## Homo sapiens INTS2, Integrator complex subunit 2 [Q9H0H0] (entries 1 to 163 of 326)

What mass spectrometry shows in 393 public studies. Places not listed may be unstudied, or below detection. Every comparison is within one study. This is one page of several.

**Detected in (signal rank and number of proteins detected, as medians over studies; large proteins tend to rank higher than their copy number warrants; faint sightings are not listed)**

  NLF cells	rank 64 of 3600 (1 study)
  CHME3 cells	rank 180 of 3800 (1 study)
  NBL-S cells	rank 230 of 3900 (1 study)
  LP-1 cells	rank 670 of 8100 (1 study)
  OPM-2 cells	rank 710 of 8100 (1 study)
  LNCaP AI cells	rank 770 of 6700 (1 study)
  KYSE-270 cells	rank 1500 of 8300 (1 study)
  oral squamous cell carcinoma	rank 1200 of 4600 (1 study)
  KM12 cells	rank 1500 of 6700 (1 study)
  COR-L24 cells	rank 1900 of 8500 (1 study)
  OCI-Ly1 cells	rank 2100 of 7900 (1 study)
  SU.86.86 cells	rank 2100 of 7900 (1 study)
  A673 cells	rank 2100 of 5900 (2 studies, 1600 to 2600)
  JJN-3 cells	rank 2500 of 8400 (1 study)
  HLE-B3 cells	rank 1900 of 4600 (1 study)
  NALM-6 cells	rank 2500 of 8100 (1 study)
  NCI-H660 cells	rank 2700 of 9500 (1 study)
  peripheral blood AML blasts	rank 2100 of 5500 (1 study)
  Ewing sarcoma xenograft tumors (Homo sapiens with Mus musculus)	rank 2200 of 5600 (1 study)
  A549 cells (Homo sapiens with Human adenovirus C serotype 5)	rank 2200 of 5600 (1 study)
  NCI-H929 cells	rank 2800 of 8500 (1 study)
  D283 Med cells	rank 3000 of 9600 (1 study)
  PANC-1 cells	rank 2700 of 7800 (3 studies, 2100 to 4900)
  KBM-7 cells	rank 2700 of 7500 (1 study)
  TT cells	rank 2800 of 8100 (1 study)
  TEX cells	rank 2600 of 6800 (1 study)
  CD4+ T cells	rank 2800 of 7700 (2 studies, 2200 to 3400)
  MCF7-TR cells	rank 1800 of 3100 (1 study)
  Merkel cell carcinoma xenograft tumor (Homo sapiens with Mus musculus)	rank 3400 of 11000 (1 study)
  cervical squamous cell carcinoma cells	rank 2600 of 6300 (1 study)
  HL-60 cells	rank 2400 of 5500 (4 studies, 2200 to 2900)
  trophectoderm-like cells	rank 3100 of 8600 (1 study)
  N/TERT-1 keratinocytes	rank 2700 of 6900 (1 study)
  low-density neutrophils	rank 1800 of 3100 (1 study)
  lymphoma cell lines	rank 3200 of 9100 (1 study)
  neutrophils	rank 1800 of 2800 (1 study)
  iPSC-derived neural cells	rank 3100 of 8300 (1 study)
  SK-N-BE(2) cells	rank 2600 of 5600 (1 study)
  CD8+ CAR-T cells	rank 2900 of 6400 (1 study)
  bone marrow mesenchymal stem cells	rank 3000 of 7100 (1 study)
  HT-1080 cells	rank 3300 of 8500 (2 studies, 3100 to 3600)
  SK-N-BE(2) cells (Homo sapiens with Human alphaherpesvirus 3)	rank 2700 of 5600 (1 study)
  head and neck squamous cell carcinoma tumor	rank 3500 of 9200 (1 study)
  peripheral blood leukemia cells	rank 2800 of 5600 (3 studies, 2200 to 2800)
  AML blasts	rank 2800 of 5800 (2 studies, 2100 to 3500)
  PSN1 cells	rank 3500 of 8900 (1 study)
  MCF7 and T47D cells	rank 3200 of 7400 (1 study)
  MelJuSo cells	rank 3000 of 6700 (1 study)
  HCT116 cells	rank 3100 of 6700 (17 studies, middle half 2900 to 3600)
  MCF-7 cells	rank 3200 of 7300 (12 studies, middle half 2800 to 3900)
  iPS cells	rank 2500 of 4300 (3 studies, 2200 to 5200)
  giant cell tumor of bone cells	rank 3200 of 7000 (1 study)
  RC-K8 cells	rank 3400 of 7800 (1 study)
  embryonic stem cells	rank 3400 of 8000 (4 studies, 2800 to 3600)
  osteosarcoma cells	rank 3200 of 7100 (1 study)
  pleura	rank 2900 of 5500 (1 study)
  T cells	rank 2800 of 5400 (1 study)
  H9 embryonic stem cells	rank 2600 of 4600 (1 study)
  Flp-In T-REx 293 cells	rank 3500 of 8300 (1 study)
  skin tumor	rank 3100 of 6500 (1 study)
  HAP1 cells	rank 3300 of 7100 (10 studies, middle half 2400 to 3800)
  induced pluripotent stem cells	rank 3500 of 7700 (14 studies, middle half 2800 to 4300)
  MEG-01 cells	rank 3400 of 7400 (1 study)
  U-937 cells	rank 3200 of 6400 (3 studies, 3100 to 3600)
  pancreatic cancer cells	rank 3400 of 7000 (2 studies, 3100 to 3700)
  U1 cells (Homo sapiens with Human immunodeficiency virus 1)	rank 3200 of 6400 (1 study)
  MKL-1 cells (Homo sapiens with Merkel cell polyomavirus)	rank 2500 of 3900 (1 study)
  Ramos cells	rank 3300 of 6700 (2 studies, 3100 to 3500)
  cultured breast cell line	rank 3400 of 6900 (1 study)
  mesenchymal stem cells	rank 3400 of 6800 (1 study)
  HEK293T cells	rank 3400 of 7100 (18 studies, middle half 3200 to 3900)
  LNCaP cells	rank 3300 of 6300 (5 studies, 2600 to 4300)
  LM2 cells	rank 3500 of 7400 (1 study)
  iPSC-derived cardiomyocytes	rank 3800 of 8500 (2 studies, 3500 to 4100)
  peripheral blood mononuclear cells	rank 3200 of 5900 (3 studies, 3000 to 4100)
  iPSC-derived neuronal cells	rank 3600 of 7600 (1 study)
  OV81.2 cells	rank 3500 of 7200 (1 study)
  BT-20 cells	rank 3700 of 8100 (1 study)
  THP-1 cells	rank 3300 of 6100 (7 studies, 2600 to 3900)
  EA.hy926 cells	rank 3700 of 7900 (2 studies, 3300 to 4100)
  breast tumor	rank 2800 of 4400 (2 studies, 2500 to 3100)
  lentoid bodies	rank 3900 of 8700 (1 study)
  22Rv1 cells	rank 3400 of 6700 (3 studies, 3200 to 4200)
  293T cells (Homo sapiens with Severe acute respiratory syndrome coronavirus 2)	rank 3700 of 7600 (1 study)
  SUM159PT cells	rank 3400 of 6400 (3 studies, 2900 to 5000)
  Huh7 cells (Homo sapiens with Severe acute respiratory syndrome coronavirus 2)	rank 3700 of 7600 (1 study)
  osteoblasts	rank 3600 of 7100 (1 study)
  PC-3 cells	rank 3700 of 7500 (5 studies, 2300 to 4800)
  HepAD38 cells	rank 2800 of 4400 (1 study)
  A2780 cells	rank 3700 of 7600 (2 studies, 3200 to 4200)
  293T cells	rank 3700 of 7600 (1 study)
  iPSC-derived neurons	rank 3900 of 8200 (2 studies, 2300 to 5500)
  BT-549 cells	rank 3700 of 7500 (1 study)
  kidney tubular epithelial cells	rank 4100 of 9200 (1 study)
  K029A cells	rank 3500 of 6600 (1 study)
  ML-2 cells	rank 3300 of 5800 (1 study)
  ARPE-19 cells	rank 3900 of 8300 (1 study)
  HepG2 cells	rank 3700 of 7200 (10 studies, middle half 2900 to 3900)
  HEK293 cells	rank 3700 of 7200 (23 studies, middle half 3100 to 4400)
  A431 cells	rank 3900 of 8000 (2 studies, 2600 to 5200)
  SW480 cells	rank 3900 of 7900 (5 studies, 2600 to 5300)
  CD4+ CAR-T cells	rank 3100 of 5100 (1 study)
  WaGa cells (Homo sapiens with Merkel cell polyomavirus)	rank 2900 of 4200 (1 study)
  MV4-11 cells	rank 3600 of 6700 (3 studies, 3500 to 4100)
  colon organoids	rank 3800 of 7500 (1 study)
  OCI-AML3 cells	rank 3200 of 5100 (2 studies, 2800 to 3500)
  T2 cells	rank 3100 of 4700 (1 study)
  OCI-AML2 cells	rank 3200 of 5200 (2 studies, 2700 to 3700)
  RKO cells	rank 3600 of 6500 (4 studies, 3600 to 4300)
  cultured cancer cells	rank 4100 of 8300 (1 study)
  QBI-293 cells	rank 3700 of 7000 (1 study)
  iPSC-derived cardioids	rank 3000 of 4600 (1 study)
  SIG-M5 cells	rank 3400 of 5800 (1 study)
  naive T cells	rank 3300 of 5400 (1 study)
  TIG-3 cells	rank 3700 of 6700 (1 study)
  MEL202 R625G-DEG cells	rank 4000 of 7900 (1 study)
  OV231 cells	rank 3800 of 7200 (1 study)
  iPSC-derived endothelial cells	rank 3700 of 6700 (1 study)
  JeKo-1 cells	rank 3400 of 5500 (1 study)
  glioblastoma cells	rank 4200 of 8700 (2 studies, 4000 to 4500)
  A549-ACE2 cells	rank 3600 of 6300 (1 study)
  patient-derived tumoroids	rank 3700 of 6600 (1 study)
  ovarian clear cell carcinoma cells	rank 3600 of 6100 (1 study)
  HUVEC	rank 4200 of 8500 (3 studies, 4000 to 5100)
  melanoma cells	rank 3900 of 7400 (1 study)
  A549 cells (Homo sapiens with Influenza B virus)	rank 3300 of 5300 (1 study)
  MOLT-4 cells	rank 3400 of 5600 (2 studies, 3000 to 3800)
  Caco-2 cells	rank 3900 of 7100 (2 studies, 2600 to 5100)
  brain endothelial cells	rank 4200 of 8500 (1 study)
  NB4 cells	rank 3600 of 6000 (1 study)
  Kasumi-1 cells	rank 3600 of 5900 (1 study)
  renal proximal tubular epithelial cells (Homo sapiens with BK polyomavirus)	rank 3700 of 6400 (1 study)
  SW620 cells	rank 4000 of 7300 (2 studies, 3600 to 4400)
  SH-SY5Y cells	rank 4200 of 8000 (10 studies, middle half 3600 to 4700)
  exocrine pancreas	rank 3500 of 5800 (2 studies, 3400 to 3700)
  bladder cancer cell lines	rank 3200 of 4900 (1 study)
  A549-ACE2 cells (Homo sapiens with Severe acute respiratory syndrome coronavirus 2)	rank 3700 of 6300 (1 study)
  MDA-MB-231 cells	rank 3700 of 6400 (11 studies, middle half 3000 to 4000)
  renal proximal tubular epithelial cells	rank 3700 of 6400 (1 study)
  LS174T cells	rank 3600 of 6000 (1 study)
  iPSC-derived macrophages	rank 4500 of 9100 (1 study)
  medulloblastoma	rank 4100 of 7700 (2 studies, 3700 to 4500)
  HMy2.C1R cells	rank 4100 of 7700 (1 study)
  A375 cells	rank 4200 of 8000 (5 studies, 3900 to 4400)
  RD cells	rank 4100 of 7700 (2 studies, 3500 to 4700)
  aortic endothelial cells	rank 4400 of 8600 (1 study)
  U2OS cells	rank 4200 of 7800 (6 studies, 3700 to 5700)
  embryoid bodies	rank 4000 of 7200 (1 study)
  induced neurons	rank 4100 of 7600 (3 studies, 2600 to 5500)
  K562 cells	rank 4000 of 7300 (13 studies, middle half 3400 to 4800)
  1321N1 cells	rank 4900 of 11000 (1 study)
  MIA PaCa-2 cells	rank 3900 of 6900 (4 studies, 3600 to 4300)
  VCaP cells	rank 4000 of 7100 (1 study)
  BE(2)-C cells	rank 4100 of 7400 (1 study)
  neural progenitor cells	rank 4100 of 7500 (2 studies, 3800 to 4500)
  OVCAR-3 cells	rank 4500 of 8700 (2 studies, 3100 to 5800)
  SW1463 cells	rank 4400 of 8600 (1 study)
  Hs 578T cells	rank 3600 of 5500 (1 study)
  PEO1 cells	rank 3800 of 6300 (1 study)
  Jurkat cells	rank 4200 of 7500 (8 studies, middle half 3300 to 4700)
  MOLM-13 cells	rank 3700 of 5800 (3 studies, 2700 to 4300)
  UT-7 cells	rank 3700 of 5900 (1 study)
  THP-1 macrophages	rank 3600 of 5500 (4 studies, 2100 to 4600)